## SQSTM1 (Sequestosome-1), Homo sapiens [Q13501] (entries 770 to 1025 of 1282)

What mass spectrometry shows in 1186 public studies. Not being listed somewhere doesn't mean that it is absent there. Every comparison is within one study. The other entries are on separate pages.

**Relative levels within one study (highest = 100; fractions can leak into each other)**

• CaOV3 cells 100, JHOC-5 cells 17, SK-OV-3 cells 7, OVSAHO cells 6, down to A2780 cells 1
• BT-549 cells 100, MDA-MB-231 cells 74, MCF10A cells 33
• fractions of MDA-MB-231 cells: blebbisomes 100, motile vesicles 62, small extracellular vesicles 30, large extracellular vesicles 23

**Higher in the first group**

• human 22Rv1 prostate cancer cells; long-term zinc treatment vs untreated: 3-fold (n=3)
• human 22Rv1 prostate cancer cells; PeS-9 (4 µM, 48 h) vs DMSO vehicle: 3.6-fold (n=3)
• human A375 melanoma cells; auranofin vs untreated control: 4-fold (n=3)
• human A375 melanoma cells; A922500 (DGAT1 inhibitor, 72 h) vs untreated: 1.7-fold (n=3)
• human A375 melanoma cells; TYW2 knockout vs wild type: 1.9-fold (n=6)
• human A375 melanoma cells; riboflavin-deficient vs 1 µM riboflavin medium, 96 h: 2.6-fold (n=5)
• human A375 melanoma cells; riboflavin-deficient vs 1 µM riboflavin medium, 144 h: 2.4-fold (n=5)
• human A375 melanoma cells; CR-1-31-B (10 nM, 36 h) vs DMSO: 6.1-fold (n=4)
• BRAF-inhibitor-resistant human A375R melanoma cells selected with PLX4032; CR-1-31-B (10 nM, 36 h) vs DMSO: 3.2-fold (n=4)
• BRAF-inhibitor-resistant human A375R melanoma cells selected with PLX4032 vs human A375 melanoma cells; BRAF-inhibitor-resistant A375R vs parental A375, both DMSO-treated: 2.4-fold (n=4)
• human A549 cells; NS1 G184R vs NS1 G184 virus (dsRNA-binding mutant, F103/M106 background): 1.9-fold (n=6)
• human A549-ACE2 cells; SARS-CoV-2 infection (24 h) vs mock: 2.3-fold (n=4)
• human A549-ACE2 cells; tubercidin vs DMSO, SARS-CoV infected: 1.6-fold (n=4)
• human A549-ACE2 cells; tubercidin vs DMSO, SARS-CoV-2 infected: 1.5-fold (n=4)
• human A549-hACE2 cells; UNC0642 vs DMSO, SARS-CoV-2 infected: 1.4-fold (n=2)
• adrenal gland tissue from children; adrenocortical tumour vs normal adrenal tissue: 2-fold (n=32)
• extracellular vesicles isolated from human amniotic fluid; term vs second trimester gestation: 2.4-fold (n=6)
• angular gyrus of human brain, sarkosyl-insoluble fraction; Alzheimer's disease vs age-matched controls: 3.2-fold (n=44)
• differentiated polarized monolayers of human ARPE-19 cells; LPS (24 h) vs untreated: 1.7-fold (n=3)
• ascending colon biopsies from pediatric patients; Crohn's disease affected area vs control: 1.9-fold (n=32)
• ascending colon biopsies from pediatric patients; ulcerative colitis affected area vs control: 2.1-fold (n=30)
• primary B cells isolated from human peripheral blood and cultured; EBV infection (2 days) vs uninfected: 1.5-fold (n=3)
• cytoplasmic fraction of human BEAS-2B bronchial epithelial cells; urban particulate matter (125 µg/mL, 24 h) vs unexposed: 2.8-fold (n=3)
• human BEAS-2B bronchial epithelial cells; 5 µM sodium arsenite (24 h) vs untreated: 1.8-fold (n=9)
• surgically resected breast tissue from patients with triple-negative breast cancer; triple-negative breast tumor vs matched adjacent non-tumor tissue: 2-fold (n=9)
• human BT-549 breast cancer cells vs human MCF-10A breast epithelial cells; BT-549 triple-negative breast cancer cells vs non-tumorigenic MCF-10A cells: 3.1-fold (n=9)
• human BxPC-3 pancreatic ductal adenocarcinoma cells; RS-35d (20 µM, 24 h) vs DMSO vehicle: 2.8-fold (n=3)
• human Caco-2 cells; TNFa-mix vs untreated: 2.8-fold (n=6)
• human Calu-3 cells; SARS-CoV-2 infection (24 h) vs mock: 1.4-fold (n=3)
• human Calu-3 lung adenocarcinoma cells; alpha variant SARS-CoV-2 (7 days) vs not infected: 1.4-fold (n=3)
• human CD4+ T cells infected in vitro with wild-type HIV-1; tazemetostat vs DMSO, wild-type HIV-1 infection: 1.5-fold (n=6)
• human CD8+ T cells isolated from peripheral blood; anti-CD3/CD28 activation with IL-2 (24 h) vs unstimulated: 5.4-fold (n=3)
• primary human intrahepatic cholangiocytes grown in culture; 3 µM Compound X (18 h) vs DMSO vehicle: 1.5-fold (n=3)
• primary chronic lymphocytic leukemia B cells from peripheral blood of patients, cultured ex vivo; 7 h after BCR stimulation vs before stimulation: 8.4-fold (n=6)
• primary chronic lymphocytic leukemia B cells from peripheral blood of patients, cultured ex vivo; 12 h after BCR stimulation vs before stimulation: 5.3-fold (n=6)
• primary chronic lymphocytic leukemia B cells from peripheral blood of patients, cultured ex vivo; 24 h after BCR stimulation vs before stimulation: 3.8-fold (n=6)
• primary chronic lymphocytic leukemia B cells from peripheral blood of patients, cultured ex vivo; 48 h after BCR stimulation vs before stimulation: 5.1-fold (n=6)
• primary chronic lymphocytic leukemia B cells from peripheral blood of patients, cultured ex vivo; 96 h after BCR stimulation vs before stimulation: 4.8-fold (n=6)
• colon tissue from colorectal cancer patients; colorectal cancer tumor vs adjacent normal tissue: 1.9-fold (n=45)
• human colon cancer epithelial cells in culture; PCM554 vs control: 1.7-fold (n=3)
• colorectal adenocarcinoma tissue of colorectal cancer patients vs colonic mucosa of colorectal cancer patients; colorectal adenocarcinoma vs matched benign colonic mucosa: 1.8-fold (n=15)
• primary human coronary artery endothelial cells cultured for 7 days; 1% O2 vs 20% O2 for 7 days: 9.2-fold (n=5)
• cultured human cells; covalent PIN1 inhibitor CL41 vs DMSO: 1.8-fold (n=2)
• cultured human cells; covalent PIN1 inhibitor CL74 vs DMSO: 1.7-fold (n=2)
• cultured human cells (FamC set); Torin plus ATR inhibitor vs Torin alone: 2.8-fold (n=4)
• cultured human cells (FamB set); Torin plus ATR inhibitor vs Torin alone: 4.3-fold (n=4)
• laser-capture microdissected dentate gyrus of human hippocampus; semantic dementia vs non-demented controls: 2.1-fold (n=15)
• primary normal human epidermal keratinocytes (NHEK) expanded in culture; UVA irradiation (7 days) vs unirradiated: 1.7-fold (n=3)
• normal human epidermal keratinocytes cultured from neonatal foreskin; Q-VD-OPh vs DMSO vehicle: 2.5-fold (n=3)
• microdissected parenchymal regions of pancreas from pancreatic ductal adenocarcinoma patients; neoplastic parenchyma vs histologically healthy acinar parenchyma: 4-fold (n=9)
• human fibroblast cells; Sendai virus (6 h) vs uninfected: 1.6-fold (n=2)
• human fibroblast cells; Sendai virus (8 h) vs uninfected: 2.1-fold (n=2)
• human foreskin fibroblasts (HFF); 1 uM niclosamide vs DMSO: 2.1-fold (n=3, technical repeats)
• human foreskin fibroblasts (HFF); 10 uM niclosamide vs DMSO: 5.8-fold (n=3, technical repeats)
• frontal cortex tissue homogenates from human donors; Alzheimer's disease (Braak 4-6) vs non-demented controls (Braak 0-3): 1.7-fold (n=30)
• frontal cortex tissue homogenates from human donors; cerebral amyloid angiopathy vs non-demented controls (Braak 0-3): 1.9-fold (n=5)
• human gingival fibroblasts cultured in vitro; HSV-1 infection 48 h vs 0 h: 1.7-fold (n=3)
• human gingival fibroblasts cultured in vitro; HSV-1 infection 72 h vs 0 h: 1.6-fold (n=3)
• cultured human granulosa cells from patients undergoing reproductive procedures; 30 µM cannabidiol for 24 h vs ethanol solvent control: 4.7-fold (n=5)
• parental human NCI-H1299 lung adenocarcinoma cells; CDDO-Me vs untreated: 3.2-fold (n=3)
• human NCI-H1299 lung adenocarcinoma cells with doxycycline-inducible ZNF746; CDDO-Me vs untreated, in uninduced ZNF746 line: 3.1-fold (n=3)
• human HAP1 cells; USP18 knockout vs wild type, both treated with IFN: 2-fold (n=3)
• human HAP1 cells; NAA30 knockout vs wild type: 15-fold (n=4)
• human HAP1 cells; NAA35 knockout vs wild type: 14-fold (n=4)
• human HAP1 cells; NAA38 knockout vs wild type: 17-fold (n=4)
• human Hap1 cells; chloroquine vs untreated: 3.6-fold (n=2)
• human Hap1 cells; chloroquine vs untreated, both DDI2 knockout: 3-fold (n=2)
• human HCC827 lung adenocarcinoma cells; gefitinib-resistant HCC827/GR vs parental HCC827: 1.9-fold (n=3)
• human HCT116 colorectal carcinoma cells; auranofin vs untreated control: 4.2-fold (n=3)
• human HCT116 colon cancer cells; 40 µM berberine vs DMSO control: 2.8-fold (n=3, technical repeats)
• human HCT116 cells with auxin-inducible degron-tagged UPF1; auxin-induced UPF1 depletion (15 h) vs DMSO: 1.6-fold (n=5)
• human HCT116 cells with auxin-inducible degron-tagged UPF1; auxin-induced UPF1 depletion (18 h) vs DMSO: 1.6-fold (n=5)
• human HCT116 cells with auxin-inducible degron-tagged UPF1; auxin-induced UPF1 depletion (24 h) vs DMSO: 1.8-fold (n=4)
• human HCT15 colon cancer cells; 0.2 mM palmitic acid (24 h) vs BSA vehicle: 1.8-fold (n=6)
• crude chromatin fraction of human HEK293 cells; heat shock vs control: 1.7-fold (n=3)
• crude chromatin fraction of human HEK293 cells; heat shock followed by recovery vs control: 1.5-fold (n=3)
• human HEK293 Flp-In T-REx cells with tetracycline-induced KRAS-APEX2 fusion; KRAS G12D vs wild-type KRAS expression: 1.5-fold (n=3)
• human HEK293 Flp-In T-REx cells with tetracycline-induced KRAS-APEX2 fusion; KRAS G13D vs wild-type KRAS expression: 1.6-fold (n=3)
• mitochondria isolated from human HEK293 cells; MG132 vs untreated, in wild type: 2.5-fold (n=3)
• human HEK293 cells; alternative oxidase expression vs none, in COX4I1/COX4I2 knockout cells: 2.1-fold (n=3, technical repeats)
• human HEK293 wild-type cells; hypoxia (1% O2, 1 week) vs normoxia (21% O2): 2.2-fold (n=3)
• human HEK293T cells; chronic heat stress 39 °C for 1 day vs 37 °C, wild type: 1.6-fold (n=3)
• human HEK293T cells; chronic heat stress 39 °C for 4 days vs 37 °C, Hsp90α knockout: 2.7-fold (n=3)
• human HEK293T cells; chronic heat stress 39 °C for 4 days vs 37 °C, Hsp90β knockout: 1.7-fold (n=3)
• extracellular vesicles from human HEK-293T cells; TSPAN3 overexpression vs CD63 overexpression: 2.2-fold (n=3)
• human HEK293T cells; MG132 vs DMSO in complete medium: 2.5-fold (n=4)
• human HEK293T cells; MG132 vs DMSO in cysteine-free medium: 2.2-fold (n=4)
• lysosomes purified from human HEK293T cells; LYSET knockout vs wild type: 11-fold (n=3)
• differentiated human HepaRG liver cells; 5 µM tebufenpyrad vs DMSO control, 24 h: 2.9-fold (n=3)
• differentiated human HepaRG liver cells; 10 µM tebufenpyrad vs DMSO control, 24 h: 2.8-fold (n=3)
• differentiated human HepaRG liver cells; 10 µM tebufenpyrad vs DMSO, 24 h: 2.4-fold (n=3)
• immature hepatocytes (day 16 of differentiation) derived from human embryonic stem cells; HNF4A DNA-binding domain deletion vs wild type, at day 16: 1.7-fold (n=4)
• 3D spheroids of primary human hepatocytes; serum-free substitute vs fetal bovine serum at seeding, 1 week culture: 1.9-fold (n=4)
• human HepG2 hepatoma cells; acetaminophen plus interleukin-6 vs interleukin-6 alone: 2.3-fold (n=3)
• human HepG2 hepatoma cells; diclofenac plus interleukin-6 vs interleukin-6 alone: 2.4-fold (n=3)
• human HepG2 hepatoma cells; acetaminophen vs DMSO vehicle: 2.2-fold (n=3)
• human HepG2 hepatoma cells; diclofenac vs DMSO vehicle: 2.2-fold (n=3)
• human HepG2 cells; simvastatin (25 µM, 48 h) vs vehicle control: 4.4-fold (n=3, technical repeats)
• human HFF-1 foreskin fibroblasts; HCMV infection (48 h) vs mock, in wild-type cells: 2.8-fold (n=4)
• human HFF-1 foreskin fibroblasts; HCMV infection (72 h) vs mock, in wild-type cells: 2.1-fold (n=4)
• human HFF-1 foreskin fibroblasts; HCMV infection (48 h) vs mock, in ZAP knockout cells: 2.5-fold (n=4)
• human HFF-1 foreskin fibroblasts; HCMV infection (72 h) vs mock, in ZAP knockout cells: 1.7-fold (n=4)
• human HFFF-TERT fibroblasts; MG132 (from 2 h after infection) vs no MG132, in vaccinia virus infection at 12 h: 1.8-fold (n=3)
• laser-microdissected hippocampal neurons (CA1 and subiculum) from post-mortem human brain; tangle-bearing neurons from Alzheimer's disease vs control neurons: 2.8-fold (n=11)
• human HL-60 clone 15 cells; sodium butyrate (0.5 mM, 5 days) vs undifferentiated: 1.5-fold (n=4)
• human HL-60 clone 15 cells; sodium butyrate plus IL-5 (5 days) vs undifferentiated: 1.5-fold (n=4)
• human HMC3 microglial cells; Torin2 (24 h) vs DMSO: 3.2-fold (n=3)
• human HT-1080 fibrosarcoma cells; elesclomol with CuCl2 vs vehicle (DMSO): 2.2-fold (n=3)
• human HT-1080 fibrosarcoma cells; RSL3 vs vehicle (DMSO): 3.4-fold (n=3)
• human HT-29 colorectal adenocarcinoma cells; 25 µM mitragynine (24 h) vs DMSO vehicle: 4.5-fold (n=5)
• human HT-29 colorectal adenocarcinoma cells; 50 µM mitragynine (24 h) vs DMSO vehicle: 9.6-fold (n=5)
• polysomes isolated from human Huh7 cells; poliovirus (4 h) vs mock: 2.7-fold (n=3)
• human Huh7 hepatoma cells; 10 µM tomatidine vs ethanol control, 16 h: 2.1-fold (n=3)
• human Huh7 hepatoma cells; 1 mM FAC vs untreated: 1.6-fold (n=4)
• human Huh7 hepatoma cells; 10 mM FAC vs untreated: 3.3-fold (n=4)
• human Huh7 hepatoma cells; 1 mM FAC with copper vs untreated: 1.6-fold (n=4)
• human Huh7 hepatoma cells; 10 mM FAC with copper vs untreated: 2.7-fold (n=4)
• primary human umbilical vein endothelial cells (HUVEC) cultured on fibronectin; MLN7243 (500 nM, 6 h) vs DMSO: 2-fold (n=3)
• human imBMEP-A immortalized bone marrow erythroid progenitor cells; day 7 vs day 0 of differentiation: 2.3-fold (n=8)
• proliferative early-passage human IMR90 lung fibroblasts; Inflachromene (5 days) vs untreated: 1.6-fold (n=3)
• day-12 induced neurons derived from human H9 embryonic stem cells; ATG12 knockout vs wild type: 1.6-fold (n=4)
• human H9 embryonic stem cell-derived induced neurons at day 20 of differentiation; ATG12 knockout vs wild type: 2.6-fold (n=4)
• small extracellular vesicles from the supernatant of human iPSC-derived astrocytes; TNFα and IL-1β stimulation (14 days) vs unstimulated: 1.8-fold (n=5)
• macrophages differentiated from human induced pluripotent stem cells; IFNγ plus LPS (48 h) vs untreated: 3.1-fold (n=3)
• macrophages differentiated from human induced pluripotent stem cells; IFNγ plus LPS vs IL-4 (48 h): 3.6-fold (n=3)
• human Ff-I01 iPSCs differentiated into hepatocyte-like cells in 2D culture; day 21 of differentiation vs day 0 iPSCs: 1.8-fold (n=3)
• human JeKo-1 mantle cell lymphoma cells with CRISPR activation; CTL019 CAR-T cells (3 days) vs no CAR-T cells, non-targeting control: 2.3-fold (n=3)
• human K562 cells with SNORD98 gene inactivated; PMA vs untreated, in SNORD98-inactivated cells: 1.6-fold (n=4)
• human K562 leukemia cells; CDS2 knockout vs control sgRNA: 4.9-fold (n=4)
• lysosomes isolated by Lyso-IP from human K562 CRISPRi cells (total lysosomal extract); MYLIP knockdown vs non-targeting control: 2.6-fold (n=3)
• lysosomes isolated by Lyso-IP from human K562 CRISPRi cells (total lysosomal extract); ATP6V1E1 knockdown vs non-targeting control: 16-fold (n=3)
• human K562 chronic myeloid leukemia cells and their imatinib-resistant derivative ImR; imatinib-resistant ImR vs parental K562, both drug-free: 1.4-fold (n=4)
• liver tissue from patients with hepatocellular carcinoma; hepatocellular carcinoma tumor vs adjacent non-tumor tissue: 4.7-fold (n=124)
• formalin-fixed paraffin-embedded liver tissue from patients with hepatocellular carcinoma; lymphocyte-rich hepatocellular carcinoma vs adjacent normal tissue: 2.7-fold (n=13)
• immune cell-depleted cell pellets (tumor, hepatocyte and stromal cells) from liver tissue of patients with hepatocellular carcinoma; hepatocellular carcinoma tumor vs adjacent non-tumorous liver: 23-fold (n=29)
• RIPA-soluble protein fraction of human liver tissue; severe alcohol-related hepatitis vs healthy liver: 37-fold (n=11)
• RIPA-soluble protein fraction of human liver tissue; severe alcohol-related hepatitis vs alcohol-related cirrhosis: 13-fold (n=12)
• RIPA-insoluble protein fraction of human liver tissue; severe alcohol-related hepatitis vs healthy liver: 81-fold (n=11)
• RIPA-insoluble protein fraction of human liver tissue; severe alcohol-related hepatitis vs alcohol-related cirrhosis: 21-fold (n=11)
• human LN-229 glioblastoma cells stably expressing shRNA; HOTAIRM1 shRNA knockdown vs non-target shRNA: 1.7-fold (n=4)
• human LNCaP prostate cancer cells grown as 3D organoids in matrix; bicalutamide-resistant vs parental: 1.8-fold (n=4)
• human LNCaP prostate cancer cells grown as 3D organoids in matrix; apalutamide-resistant vs parental: 2-fold (n=4)
• human LNCaP cells; compound T (48 h) vs DMSO: 4.7-fold (n=3)
• membrane proteins from human lung adenocarcinoma cell lines; CL1-5 cell line vs CL1-0 cell line: quantified only in CL1-5 (n=3)
• laser-microdissected cells from FFPE lymph node tissue of a patient with composite lymphoma; classical Hodgkin lymphoma cells vs germinal centre B cells: 2.5-fold (n=4, technical repeats)
• human MCF10A cells; TGF-β1 (10 days) vs untreated: 2-fold (n=2)
• human MCF-7 breast cancer cells; FGF2 (24 h) vs control: 2.4-fold (n=3)
• human MCF-7 breast cancer cells; FGF4 (24 h) vs control: 2.2-fold (n=3)
• human MCF-7 breast cancer cells FACS-sorted from 3D spheroids; co-culture with neural progenitor cells vs spheroids alone: 1.5-fold (n=4)
• human MD55A3 melanoma cells; IFNγ (250 U/ml, 48 h) vs untreated: 3-fold (n=2)
• human MDA-MB-231 breast cancer cells; palbociclib (7 days) vs DMSO, in serum-containing medium: 2.2-fold (n=2)
• human MDA-MB-231 breast cancer cells; palbociclib (7 days) vs DMSO, serum-free medium for the last 24 h: 1.6-fold (n=3)
• serum-free culture medium of human MDA-MB-231 breast cancer cells; palbociclib (7 days) vs DMSO: 1.6-fold (n=3)
• human MDA-MB-231 triple-negative breast cancer cells; TR-57 (150 nM, 48 h) vs DMSO vehicle: 2.6-fold (n=11)
• human MDA-MB-231 breast cancer cells vs human MCF-10A breast epithelial cells; MDA-MB-231 triple-negative breast cancer cells vs non-tumorigenic MCF-10A cells: 2.2-fold (n=9)
• human MDA-MB-435 cells; CPYPP (10 µM, 24 h) vs untreated: 54-fold (n=2)
• Mel-167 circulating melanoma tumor cell line with doxycycline-inducible CTTN shRNA; doxycycline-induced CTTN knockdown vs uninduced: 2.3-fold (n=3)
• memory T cells from human blood, rested in culture for 24 h; PS-341 (bortezomib, 24 h) vs untreated: 4.2-fold (n=2)
• human MIA PaCa-2 pancreatic cancer cells; JPH203 plus MK-2206 vs JPH203 alone: 1.9-fold (n=3)
• human monocyte-derived M1 macrophages (M-CSF differentiated, then LPS and IFN-γ for 2 days); extracellular ORF8 (12 h) vs mock: 1.6-fold (n=3)
• human monocyte-derived M0 macrophages differentiated in culture with M-CSF; extracellular ORF8 (48 h) vs mock: 1.7-fold (n=3)
• human MRC-5 lung fibroblast cells; baicalein vs control, both stimulated with TGF-β1: 1.8-fold (n=3)
• human MUTZ-3-derived dendritic-like cells; POEA (24 h) vs water: 3.1-fold (n=3)
• primary human myotubes differentiated in culture from skeletal muscle myoblasts in serum-free medium; IGF1 supplementation vs none, day 7 of differentiation: 1.9-fold (n=4)
• primary human myotubes differentiated in culture from skeletal muscle myoblasts in serum-free medium; IGF1 supplementation vs none, day 8 of differentiation: 2.3-fold (n=4)
• primary human myotubes differentiated in culture from skeletal muscle myoblasts in serum-free medium; IGF1 supplementation vs none, day 9 of differentiation: 1.7-fold (n=4)
• primary human nasal epithelial cells differentiated at air-liquid interface; SARS-CoV-2 infection (72 h) vs mock infection: 2-fold (n=6)
• human NB1 neuroblastoma cells; ALKAL2 (24 h) vs untreated: 1.4-fold (n=2)
• human NCI-H1944 lung adenocarcinoma cells; IFN-γ (48 h) vs no IFN-γ, both with PTP4A1 siRNA: 1.4-fold (n=3)
• human OCI-Ly18 diffuse large B cell lymphoma cells; EZH2 inhibitor vs DMSO: 1.7-fold (n=4)
• human OCI-Ly18 diffuse large B cell lymphoma cells; DOT1L inhibitor plus EZH2 inhibitor vs DMSO: 1.7-fold (n=4)
• human OMM2.5 uveal melanoma cells expressing Cas9 with a doxycycline-inducible CDS2 sgRNA; doxycycline-induced CDS2 knockout vs DMSO vehicle: 1.8-fold (n=3)
• human OPM2 multiple myeloma cells; 3 nM carfilzomib (16 h) vs DMSO: 1.7-fold (n=3)
• human high-grade serous ovarian cancer cells; BCL2 inhibitor (72 h) vs DMSO: 2.3-fold (n=3)
• human OVCAR-8 ovarian cancer cells; ATG9A knockout vs sgGAL4 control: 4.7-fold (n=3)
• human OVCAR8 ovarian cancer cells; LDN-57444 (10 µM, 48 h) vs DMSO control: 1.5-fold (n=4)
• formalin-fixed paraffin-embedded pancreas tissue from people; acinar cell carcinoma vs normal: 1.9-fold (n=9)
• formalin-fixed paraffin-embedded pancreas tissue from people; pancreatic ductal adenocarcinoma vs normal: 2.4-fold (n=9)
• pancreatic cells differentiated in vitro from human embryonic stem cell line HUES8; day 59 duct-like organoids vs day 13 pancreatic progenitors: 3.3-fold (n=3)
• human PC3 cells; compound T (48 h) vs DMSO: 2.2-fold (n=3)
• laser-microdissected cells from formalin-fixed prostate tissue of a patient with signet ring cell carcinoma; signet ring carcinoma cells vs non-cancerous epithelial cells: 2-fold (n=3)
• human induced pluripotent stem cell-derived retinal pigment epithelium monolayers; 12 h after enzymatic dissociation vs undissociated monolayer: 2.4-fold (n=3)
• human induced pluripotent stem cell-derived retinal pigment epithelium monolayers; 48 h after enzymatic dissociation vs undissociated monolayer: 1.9-fold (n=3)
• human RPE1 cells arrested in G1 with palbociclib; palbociclib alone (enlarged) vs palbociclib plus Torin1 for 6 days: 1.3-fold (n=3)
• human RPTEC/TERT1 renal proximal tubular epithelial cells; FLCN knockout vs FLCN wild-type: 3.3-fold (n=3)
• in vitro differentiated human SGBS adipocytes; 10 µM TBBPA vs DMSO (8 days): 4.9-fold (n=4)
• in vitro differentiated human SGBS adipocytes; 10 µM TCBPA vs DMSO (8 days): 2.7-fold (n=4)
• parental human SH-SY5Y neuroblastoma cells; CDDO-Me vs untreated: 1.7-fold (n=3)
• human SH-SY5Y neuroblastoma cells with doxycycline-inducible ZNF746; CDDO-Me vs untreated, in uninduced ZNF746 line: 1.9-fold (n=3)
• human SH-SY5Y neuroblastoma cells infected with Trypanosoma cruzi; ST8Sia2 siRNA silencing vs transfection reagent alone, both infected with T. cruzi: 1.9-fold (n=3)
• human SH-SY5Y neuroblastoma cells; differentiation for 10 days vs undifferentiated, wild type: 5.7-fold (n=3)
• human SKBR3 cells; 10-fold excess cysteine vs complete medium (24 h): 2.2-fold (n=3)
• full-thickness skin biopsies from leg wounds of healthy older adults; 2 days after wounding vs 1 day after wounding: 1.4-fold (n=14)
• human SK-MEL-2 melanoma cells; CDS2 knockout vs control sgRNA: 2-fold (n=4)
• human SK-MEL-28 melanoma cells; imidazo-pyrazole 3e (72 h) vs DMSO (72 h): 2.6-fold (n=2)
• human SK-N-BE2 neuroblastoma cells; VZV infection (48 h) vs uninfected: 2.6-fold (n=12)
• human SK-N-BE2 neuroblastoma cells; VZV infection (22 h) vs uninfected: 2.6-fold (n=4)
• human SK-N-BE2 neuroblastoma cells; VZV infection (30 h) vs uninfected: 2.3-fold (n=4)
• human SU-DHL-6 diffuse large B cell lymphoma cells; DOT1L inhibitor plus EZH2 inhibitor vs DMSO: 1.7-fold (n=4)
• human SUM159 breast cancer cells; MZ1-resistant vs parental: 2.3-fold (n=4)
• human T24 bladder cancer cells; 300 nM violacein (24 h) vs DMSO vehicle: 1.9-fold (n=5)
• post-mortem middle temporal lobe grey matter from human donors; early-onset Alzheimer's disease vs age-matched cognitively unimpaired younger controls: 2.7-fold (n=11)
• post-mortem middle temporal lobe grey matter from human donors; late-onset Alzheimer's disease vs age-matched cognitively unimpaired older controls: 1.8-fold (n=31)
• human testicular peritubular cells cultured from testis; 1 mM adenosine (24 h) vs untreated: 1.8-fold (n=5)
• undifferentiated human THP-1 monocytic cells; 20 nm ammonium gold nanoparticles (15 µg/mL, 24 h) vs untreated: 1.6-fold (n=3)
• human THP-1 monocytic cells; LPS (100 ng/ml, 24 h) vs untreated: 2.9-fold (n=3)
• human THP-1 cells; Semliki Forest virus infection vs mock: 1.6-fold (n=4)
• PMA-differentiated human THP-1 macrophages; LPS + IFNγ (48 h) vs PBS control: 14-fold (n=4)
• small extracellular vesicles from human triple-negative breast cancer cells; chloroquine vs untreated: 2-fold (n=3)
• human U1 promonocytic cells latently infected with HIV-1; prostratin vs untreated: 1.4-fold (n=3)
• human U1 promonocytic cells latently infected with HIV-1; DON vs untreated: 1.7-fold (n=3)
• human U1 promonocytic cells latently infected with HIV-1; DON plus prostratin vs untreated: 1.9-fold (n=3)
• human U251 glioblastoma cells under continuous temozolomide treatment; temozolomide for 21 days vs untreated: 1.6-fold (n=5)
• extracellular vesicles from human U266 multiple myeloma cells vs extracellular vesicles from human MM.1s multiple myeloma cells; U266 EVs vs MM.1s EVs: 10-fold (n=3)
• human U2OS osteosarcoma cells; Nutlin-3a (24 h) vs DMSO, in RFX7 knock-out cells: 1.9-fold (n=10)
• human U2OS cells; EL133 vs DMSO: 3.1-fold (n=4)
• human U2OS cells; Bardoxolone vs DMSO: 1.5-fold (n=4)
• human U2OS cells; EL133 vs Bardoxolone: 2-fold (n=4)
• human U937 promonocytic cells; DON vs untreated: 1.6-fold (n=3)
• human U937 promonocytic cells; DON plus prostratin vs untreated: 2-fold (n=3)
• primary human umbilical vein endothelial cells (HUVEC); 1 mM glyoxal (48 h) vs untreated: 2-fold (n=4)
• primary human umbilical vein endothelial cells (HUVEC) cultured in vitro; 1 mM glyoxal (48 h) vs untreated: 1.8-fold (n=4)
• human UM-Chor1 chordoma cells expressing Cas9; TBXT-inhibiting DARPin D4 vs control DARPin E3_5, both with non-targeting sgRNA: 2.3-fold (n=3)
• human UM-Chor1 chordoma cells expressing Cas9; TBXT-inhibiting DARPin D4 vs control DARPin E3_5, both with IGFBP3 knockout: 2.3-fold (n=3)
• human VCaP prostate cancer cells after 2 days in hormone-deprived medium; 1 nM R1881 for 14 h vs DMSO: 1.8-fold (n=3)
• human VCaP prostate cancer cells after 2 days in hormone-deprived medium; 1 nM R1881 for 28 h vs DMSO: 2.4-fold (n=3)
• human VL-17A cells (HepG2 derivative overexpressing alcohol dehydrogenase and CYP2E1); 100 mM ethanol for 48 h vs untreated: 2.1-fold (n=5)
• human WPMY-1 prostate stromal cells; miR-141 overexpression vs scrambled control: 1.6-fold (n=3)

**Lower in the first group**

• human 22Rv1 prostate cancer cells vs human RWPE-1 benign prostate epithelial cells; 22Rv1 prostate cancer cells vs benign RWPE-1 cells, both in MEM: 4.8-fold (n=3)
• migrasomes purified from human 786-O renal carcinoma cells; ITM2B knockdown vs control: 1.8-fold (n=3)
• human A549 lung adenocarcinoma cells; dexamethasone (1 µM, 48 h) vs untreated: 2.8-fold (n=4)
• brain organoids derived from human induced pluripotent stem cells; prototypic OROV BeAn infection vs mock: 1.8-fold (n=3)
• brain organoids derived from human induced pluripotent stem cells; novel reassortant OROV infection vs mock: 1.7-fold (n=3)
• human C3A hepatocellular carcinoma cells; 3D culture vs 2D culture: 2.4-fold (n=3)
• human clear cell renal cell carcinoma (ccRCC) cell line cells; STBD1 siRNA knockdown vs control siRNA: 2.4-fold (n=3)
• chronically stimulated human primary CD8+ T cells expanded in culture; TWS119 (7 µmol/L) vs DMSO: 1.6-fold (n=3)
• human cerebral organoids derived from stem cells; day 25 vs day 0 of differentiation: 2.8-fold (n=4)
• human cerebral organoids derived from stem cells; day 43 vs day 0 of differentiation: 3-fold (n=4)
• human cerebral organoids derived from stem cells; day 70 vs day 0 of differentiation: 3-fold (n=4)
• human cerebral organoids derived from stem cells; day 120 vs day 0 of differentiation: 2.5-fold (n=4)
• human CRL-1620 brain cancer cells; Plasmax vs DMEM culture medium: 1.7-fold (n=3)
• human CRL-1620 brain cancer cells; Plasmax vs EMEM culture medium: 1.5-fold (n=3)
• cultured human cancer cells carrying mutant p53 R273H; p62 knockdown vs control shRNA: 3.8-fold (n=2)
• cultured human cancer cells carrying mutant p53 R273H; p53 and p62 double knockdown vs control shRNA: 3.8-fold (n=2)
• cultured human cells (FamC set); Torin plus CK2 inhibitor vs Torin alone: 1.5-fold (n=4)
• cultured human cells (FamB set); Torin vs DMSO: 1.7-fold (n=4)
• cultured human cells (FamB set); Torin plus CK2 inhibitor vs Torin alone: 1.7-fold (n=4)
• conditioned medium of human H1299 leader subpopulation cells vs conditioned medium of human H1299 follower subpopulation cells; leader vs follower subpopulation: 2.6-fold (n=4)
• extracellular matrix purified from cultured human dermal fibroblasts with inducible shRNA, treated with sorbitol; doxycycline-induced anti-PRSS35 shRNA vs anti-PRSS35 shRNA without doxycycline (DMSO): 1.5-fold (n=3)
• normal human dermal fibroblasts cultured in vitro; conversion into adipocyte-like cells vs non-converted fibroblasts: 1.5-fold (n=6)
• human neural stem cells differentiated in culture for 14 days vs human neural stem cells in culture; 14 days of differentiation (PBS) vs undifferentiated: 2.1-fold (n=3)
• human neocortex-derived neuroepithelial stem cell cultures; 30 days of differentiation vs undifferentiated stem cells: 2-fold (n=3)
• human neocortex-derived neuroepithelial stem cell cultures; 60 days of differentiation vs undifferentiated stem cells: 2.3-fold (n=3)